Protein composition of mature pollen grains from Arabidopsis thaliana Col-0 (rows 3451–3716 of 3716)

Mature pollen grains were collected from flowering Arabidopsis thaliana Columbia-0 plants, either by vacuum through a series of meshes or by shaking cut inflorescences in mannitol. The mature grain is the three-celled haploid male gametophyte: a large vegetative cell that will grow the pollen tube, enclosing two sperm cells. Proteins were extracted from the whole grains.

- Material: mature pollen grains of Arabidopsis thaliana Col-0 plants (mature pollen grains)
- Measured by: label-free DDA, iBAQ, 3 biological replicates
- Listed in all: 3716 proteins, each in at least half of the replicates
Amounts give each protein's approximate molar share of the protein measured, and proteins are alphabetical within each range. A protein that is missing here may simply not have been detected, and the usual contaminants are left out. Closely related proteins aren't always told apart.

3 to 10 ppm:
RNA demethylase ALKBH9B (ALKBH9B); Peptidyl-prolyl cis-trans isomerase CYP65 (CYP65); Tyrosine--tRNA ligase, chloroplastic/mitochondrial (EMB2768); Defensin-like protein 153 (LCR31); Nudix hydrolase 20, chloroplastic (NUDT20/NUDT24); Phenylcoumaran benzylic ether reductase 1 (PCBER1); F-box protein SKIP17 (SKIP17); Transducin family protein / WD-40 repeat family protein (TMS); Protein XAP5 CIRCADIAN TIMEKEEPER (XCT).

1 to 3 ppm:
Malonate--CoA ligase (AAE13); ABC transporter A family member 2 (ABCA2/ABCA9/ABCA11); ABC transporter C family member 5 (ABCC5); Acyl-CoA-binding domain-containing protein 5 (ACBP5); Acetyl-CoA carboxylase 1 (ACC1); Serine/threonine-protein kinase AGC1-5 (AGC1-5); Serine/threonine-protein kinase AGC1-7 (AGC1-7); ASI1-immunoprecipitated protein 3 (AIPP3); Aldo-keto reductase family 4 member C8 (AKR4C8); Phospholipid-transporting ATPase 3 (ALA3).
Late embryogenesis abundant (LEA) protein (AP22.17); Pumilio homolog 4 (APUM4); Probable arabinosyltransferase ARAD1 (ARAD1); Armadillo repeat only 1 (ARO1); Propionyl-CoA carboxylase (At1g01770); Dymeclin (At1g04200); Cytochrome B561, amino-terminal protein (At1g07970); At1g20670 (At1g20670); DNAJ heat shock N-terminal domain-containing protein (At1g21080); Expressed protein (At1g23690).
ARM repeat superfamily protein (At1g26170); Zinc finger C-x8-C-x5-C-x3-H type family protein (At1g29560); Probable protein phosphatase 2C 12 (At1g47380); P-loop containing nucleoside triphosphate hydrolases superfamily protein (At1g50140); Membralin-like protein At1g60995 (At1g60995); At2g19270 (At2g19270); RING-type E3 ubiquitin transferase (At2g24370); Elongation factor Ts (DUF810) (At2g25800); ARM repeat superfamily protein (At2g26780); At2g26920 (At2g26920).
RNA-binding (RRM/RBD/RNP motifs) family protein (At2g33435); Mitochondrial ATP synthase D chain-related protein (At2g38580); At2g46230/T3F17.12 (At2g46230); Pre-rRNA-processing ESF1-like protein (At3g01160); GPI ethanolamine phosphate transferase 1 (At3g01380); tRNA (guanine(26)-N(2))-dimethyltransferase 2 (At3g02320); Aminopeptidase (DUF3754) (At3g19340); Amino-terminal region of chorein (At3g20720); Spindle assembly abnormal protein (At3g22520); KRR1 family protein (At3g24080).
Kinase superfamily with octicosapeptide/Phox/Bem1p domain-containing protein (At3g46920); DNA binding protein (At3g52170); Pentatricopeptide repeat-containing protein At3g60980, mitochondrial (At3g60980); Myosin heavy chain-like protein (At4g03620); Transmembrane protein, putative (DUF1068) (At4g04360); Transducin/WD40 repeat-like superfamily protein (At4g11270); Transcription elongation factor (TFIIS) family protein (At4g24200); Sucrase-like protein (At4g26620); AT4g26650/T15N24_100 (At4g26650); Nucleoporin (At4g31570).
Probable protein phosphatase 2C 60 (At4g31860); AT4g31930/F10N7_260 (At4g31930); ER membrane protein complex subunit 7 homolog (At4g32130); AT4g33140/F4I10_70 (At4g33140); Probable receptor-like protein kinase At4g39110 (At4g39110); Tudor/PWWP/MBT superfamily protein (At5g10950); Probable methyltransferase PMT9 (At5g14430); AT5g16210/T21H19_130 (At5g16210); ABC1 family protein (At5g24810); Mevalonate kinase (At5g27450).
Non-lysosomal glucosylceramidase (At5g49900); RING-H2 finger protein ATL29 (ATL29); xyloglucan O-acetyltransferase 2 (AXY4L); Serine/threonine protein phosphatase 2A 59 kDa regulatory subunit B' eta isoform (B'ETA); Beta-galactosidase 9 (BGAL9); Serine/threonine-protein kinase 12 (BHP); Brefeldin A-inhibited guanine nucleotide-exchange protein 1 (BIG1); Protein BONZAI 3 (BON3); Probable boron transporter 7 (BOR7); Protein BREAST CANCER SUSCEPTIBILITY 2 homolog A (BRCA2A).
DExH-box ATP-dependent RNA helicase DExH14 (BRR2C); Serine/threonine-protein phosphatase BSL1 (BSL1); TATA-binding protein-associated factor BTAF1 (BTAF1); CASC3/Barentsz eIF4AIII binding protein (BTZ2); Cinnamyl alcohol dehydrogenase 7 (CAD7); Callose synthase 3 (CALS3); Callose synthase 9 (CALS9); Calcineurin B-like protein 2 (CBL2); Protein ECERIFERUM 16 (CER16); Cellulose synthase A catalytic subunit 3 [UDP-forming] (CESA3).
CBL-interacting serine/threonine-protein kinase 26 (CIPK26/CIPK9/CIPK23/…); Casein kinase 1-like protein 4 (CKL4); CLIP-associated protein (CLASP); CLP protease regulatory subunit CLPX3, mitochondrial (CLPX3); RNA polymerase II C-terminal domain phosphatase-like 2 (CPL2); Cleavage and polyadenylation specificity factor subunit 1 (CPSF160); Protein CROWDED NUCLEI 2 (CRWN2); Probable xyloglucan glycosyltransferase 6 (CSLC6); Cellulose synthase-like protein D1 (CSLD1); Pre-mRNA-splicing factor ATP-dependent RNA helicase DEAH7 (CUV).
At1g13140 (CYP86C3); aspartyl aminopeptidase (DAP2); AP-3 complex subunit delta (DELTA-ADR); Eukaryotic translation initiation factor 4B1 (EIF4B1); Protein ENHANCER OF LHP1 1 (EOL1); HEAT repeat-containing protein (ESP4); Electron transfer flavoprotein subunit beta, mitochondrial (ETFB); Protein EXECUTER 2, chloroplastic (EX2); Exostosin family protein (F18N11.160); Putative 1-phosphatidylinositol-3-phosphate 5-kinase FAB1D (FAB1D).
Chromatin assembly factor 1 subunit FAS2 (FAS2); Fimbrin-4 (FIM4); Putative fucosyltransferase-like protein (FUT12); UDP-glucuronate 4-epimerase 1 (GAE1); Probable galacturonosyltransferase 10 (GAUT10); Probable galacturonosyltransferase 4 (GAUT4); Guanylate-binding family protein (GBPL2); Gamma-tubulin complex component 3 (GCP3); Alpha-mannosidase 2 (GMII); Probable xyloglucan galactosyltransferase GT11 (GT11).
Histone acetyltransferase of the MYST family 1 (HAM1); 3-hydroxy-3-methylglutaryl-coenzyme A reductase 2 (HMG2); High mobility group B protein 10 (HMGB10); Protein HASTY 1 (HST1); Intermediate cleaving peptidase 55, mitochondrial (ICP55); Interactor of constitutive active ROPs 5 (ICR5); Type I inositol polyphosphate 5-phosphatase 13 (IP5P13); Transcriptional elongation regulator MINIYO (IYO); DNAJ protein JJJ1 homolog (JJJ1); Kinesin-like protein KIN-14S (KIN14S).
Protein KINKY POLLEN (KIP); Voltage-dependent L-type calcium channel subunit (LDIP); Lon protease homolog 2, peroxisomal (LON2); Leucine-rich repeat protein kinase family protein (LRR-RLK); MAP3K epsilon protein kinase 1 (M3KE1); MAK10 homologue (MAK10); Methyl-CpG-binding domain-containing protein 10 (MBD10); LETM1-like protein (MBL20.10); Mediator of RNA polymerase II transcription subunit 16 (MED16); MAG2-interacting protein 2 (MIP2).
Mitogen-activated protein kinase kinase 4 (MKK4); MMS19 nucleotide excision repair protein homolog (MMS19); Monosaccharide-sensing protein 2 (MSSP2); N(6)-adenosine-methyltransferase MT-A70-like (MTA); Methylthioribose kinase (MTK); Metal tolerance protein 1 (MTP1); Protein MODIFIED TRANSPORT TO THE VACUOLE 1 (MTV1); NAD kinase 2, chloroplastic (NADK2); Neutral ceramidase 2 (NCER2); Nucleoside diphosphate kinase IV, chloroplastic/mitochondrial (NDK4).
Protein NETWORKED 2A (NET2A); Protein NETWORKED 2D (NET2D); Protein NPG1 (NPG1); Nucleotidyltransferase (NTP8); Cysteine synthase, chloroplastic/chromoplastic (OASB); Uncharacterized protein At3g57990 (OEP40); Mitochondrial inner membrane protein OXA1-like (OXA1L); Probable serine/threonine-protein kinase PBL17 (PBL17); Double-stranded DNA-binding family protein (PDCD5); [Pyruvate dehydrogenase (acetyl-transferring)] kinase, mitochondrial (PDK).
Pollen-specific leucine-rich repeat extensin-like protein 1 (PEX1); ATP-dependent 6-phosphofructokinase 3 (PFK3); Prohibitin-1, mitochondrial (PHB1); Protein PHOX3 (PHOX3); Phenolic glucoside malonyltransferase 1 (PMAT1); DNA polymerase delta subunit 3 (POLD3); Potassium transporter 13 (POT13); Potassium transporter 3 (POT3); F-box protein PP2-B11 (PP2B11); Probable protein phosphatase 2C 33 (PPC6-1).
E3 ubiquitin-protein ligase PRT6 (PRT6); Phosphatidylinositol 3,4,5-trisphosphate 3-phosphatase and protein-tyrosine-phosphatase PTEN2B (PTEN2B); U-box domain-containing protein 4 (PUB4); RAF-like serine/threonine-protein kinase 20 (RAF20); Regulatory-associated protein of TOR 1 (RAPTOR1/RAPTOR2); RNA-dependent RNA polymerase 1 (RDR1); Rho GTPase-activating protein REN1 (REN1); DEAD-box ATP-dependent RNA helicase 24 (RH24); DEAD-box ATP-dependent RNA helicase 25 (RH25); Ribonuclease II, chloroplastic/mitochondrial (RNR1).
26S proteasome non-ATPase regulatory subunit 12 homolog B (RPN5B); Protein RETARDED ROOT GROWTH-LIKE (RRL); Serine/threonine-protein kinase RUNKEL (RUK); Triacylglycerol lipase SDP1 (SDP1); Exocyst complex component SEC5A (SEC5A); Protein SAWADEE HOMEODOMAIN HOMOLOG 2 (SHH2); Sialyltransferase-like protein 2 (SIA2); Multi-copper oxidase type I family protein (SKS10); Structural maintenance of chromosomes protein 6B (SMC6B); Paired amphipathic helix protein Sin3-like 2 (SNL2).
Guanine nucleotide exchange factor SPIKE 1 (SPK1); Sucrose-phosphate synthase 1 (SPS1); Starch synthase 2, chloroplastic/amyloplastic (SS2); Thiamine biosynthetic bifunctional enzyme TH1, chloroplastic (TH1); Protein TIC 214 (TIC214); Protein TUNICAMYCIN INDUCED 1 (TIN1); TOM1-like protein 8 (TOL8); Serine/threonine-protein kinase TOR (TOR); Probable alpha,alpha-trehalose-phosphate synthase [UDP-forming] 9 (TPS9); Phosphatidylinositol 3-and 4-kinase family protein with FAT domain-containing protein (TRA1A).
Trafficking protein particle complex II-specific subunit 120 homolog (TRS120); Uric acid degradation bifunctional protein TTL (TTL); Uridine kinase-like protein 4 (UKL4); Vesicle-associated membrane protein 725 (VAMP725); Protein VACUOLELESS1 (VCL1); V-type proton ATPase subunit a2 (VHA-a2); Villin-4 (VLN4); Protein WEAK CHLOROPLAST MOVEMENT UNDER BLUE LIGHT-like 1 (WEL1); WRKY transcription factor 42 (WRKY42); Myosin-6 (XI-2).
5'-3' exoribonuclease 4 (XRN4); Probable xyloglucan 6-xylosyltransferase 5 (XXT5/XXT3/XXT4); Protein YLS7 (YLS7/TBL18); Zeaxanthin epoxidase, chloroplastic (ZEP).

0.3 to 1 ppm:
ATPase family AAA domain-containing protein At1g05910 (At1g05910); Probable methyltransferase PMT4 (At1g13860); tRNA pseudouridine(55) synthase (At1g20410); GYF domain-containing protein (At1g27430); At1g42440/F7F22_7 (At1g42440); Glutamine-dependent NAD(+) synthetase (At1g55090); Ubiquitin carboxyl-terminal hydrolase-related protein (At1g65200); Zinc finger FYVE domain protein (At2g25730); Survival motor neuron interacting protein (At2g42510); Regulator of chromosome condensation (RCC1) family with FYVE zinc finger domain-containing protein (At3g23270); O-glucosyltransferase rumi-like protein (DUF821) (At3g48980); Uncharacterized protein (At3g50370); SURP and G-patch domain-containing protein 1-like protein (At3g52120); Glycine-rich protein (At4g32920); Alpha/beta-Hydrolases superfamily protein (At4g34310); Putative UDP-arabinose 4-epimerase 4 (At5g44480); BEACH domain-containing protein C2 (BCHC2); Brefeldin A-inhibited guanine nucleotide-exchange protein 4 (BIG4); Receptor-like cytoplasmic kinase 1 (CARK1); Protein CROWDED NUCLEI 3 (CRWN3); Protein EMBRYO SAC DEVELOPMENT ARREST 30 (EDA30); Embryo defective 1703 (EMB1703); Serine/threonine-protein kinase PRP4 homolog (F4P12_340).
Factor of DNA methylation 4 (FDM4); FIP1[V]-like protein (FIPS5); Probable galacturonosyltransferase 6 (GAUT6/GAUT5); Protein HIRA (HIRA); DExH-box ATP-dependent RNA helicase DExH6 (HVT1); Protein IQ-DOMAIN 32 (IQD32); Aromatic aminotransferase ISS1 (ISS1); Regulator of Vps4 activity in the MVB pathway protein (ISTL1); Kinesin-like protein KIN-5A (KIN5A); Mitotic spindle checkpoint protein MAD1 (MAD1); Protein transport protein SEC16A homolog (MAG5); Mediator of RNA polymerase II transcription subunit 23 (MED23); Nuclear pore complex protein NUP93B (NUP93B); Phosphatidate phosphatase PAH2 (PAH2); Protein PHOX1 (PHOX1); Phosphatidylinositol 4-phosphate 5-kinase 5 (PIP5K5); Protein REPRESSOR OF SILENCING 3 (ROS3); Pyruvate, phosphate dikinase regulatory protein 2 (RP2); Protein RST1 (RST1); DNAJ heat shock family protein (T17F15.190); THO complex subunit 2 (THO2); Ubiquitin carboxyl-terminal hydrolase 24 (UBP24); Protein RTF1 homolog (VIP5).
Vacuolar protein sorting-associated protein 41 homolog (VPS41); Protein WEAK CHLOROPLAST MOVEMENT UNDER BLUE LIGHT 1 (WEB1); Probable serine/threonine-protein kinase WNK6 (WNK6); RING-type E3 ubiquitin transferase (YUP8H12R.45).

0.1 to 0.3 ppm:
Uncharacterized protein F28O16.11 (At1g76740); Calmodulin-binding protein-like protein (MAJ23.20); Midasin (MDN1).